## Soluble inlet wastewater proteins at ten Catalan treatment plants: April compared with December

The same ten treatment plants in Catalonia were sampled with 24-h composite collections at their inlets in December and again in April. Proteins in the 0.2 µm-filtered soluble fraction were identified and quantified by label-free shotgun proteomics. Sewage proteins derive mainly from human excreta and from livestock blood and processing residues, with plant and bacterial contributions.

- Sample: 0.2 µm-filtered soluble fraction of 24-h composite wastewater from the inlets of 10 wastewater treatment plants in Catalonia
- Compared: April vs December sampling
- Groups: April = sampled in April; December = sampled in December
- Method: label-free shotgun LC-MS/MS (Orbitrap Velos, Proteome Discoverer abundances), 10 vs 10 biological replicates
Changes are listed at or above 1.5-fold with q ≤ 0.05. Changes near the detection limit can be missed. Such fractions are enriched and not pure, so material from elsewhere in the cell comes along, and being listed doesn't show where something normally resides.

Of 608 proteins compared, 10 were higher and 4 lower in “April” than in “December”.

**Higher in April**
- chi1 (Endochitinase) from Persea americana; 3.3×, 8/8 agree
- AMY2B (Alpha-amylase 2B); 3×, 9/10 agree
- P20347 (Cysteine protease inhibitor 1) from Solanum tuberosum; 2.7×, 10/10 agree
- CPA1 (Carboxypeptidase A1); 2.3×, 10/10 agree
- CUZD1 (CUB and zona pellucida-like domain-containing protein 1); 2.2×, 10/10 agree
- IGHV3-30 (Immunoglobulin heavy variable 3-30); 2.1×, 10/10 agree
- CD44 (CD44 antigen); 2×, 10/10 agree
- MUC2 (Mucin-2); 1.7×, 9/10 agree
- CPB1 (Carboxypeptidase B); 1.7×, 10/10 agree
- CSTA (Cystatin-A); 1.6×, 10/10 agree

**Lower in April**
- CFL1 (Cofilin-1) from Homo sapiens; 19×, 5/5 agree
- SOD1 (Superoxide dismutase [Cu-Zn]) from Homo sapiens; 4×, 10/10 agree
- ENPP7 (Ectonucleotide pyrophosphatase/phosphodiesterase family member 7) from Homo sapiens; 3.8×, 9/10 agree
- ANPEP (Aminopeptidase Ey) from Gallus gallus; 2.7×, 10/10 agree

Pancreatic digestive proteins are higher in April: alpha-amylase 2B, carboxypeptidases A1 and B, and the zymogen-granule protein CUZD1, together with an endochitinase. Cofilin-1 and Cu-Zn superoxide dismutase are among the proteins that fall. Each month is represented by one day's composite sample per plant, so weather, flow and handling on those days may contribute.